APZ42_017644, Calcyphosin protein in Daphnia magna [A0A0P5E391]

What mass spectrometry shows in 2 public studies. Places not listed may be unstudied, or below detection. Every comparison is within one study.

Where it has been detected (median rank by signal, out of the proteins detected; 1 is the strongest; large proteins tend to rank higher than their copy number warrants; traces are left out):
- whole body [rank 440 of 4400 (1 study)]
- whole organism [rank 610 of 2300 (1 study)]
- gut [rank 2800 of 5000 (1 study)]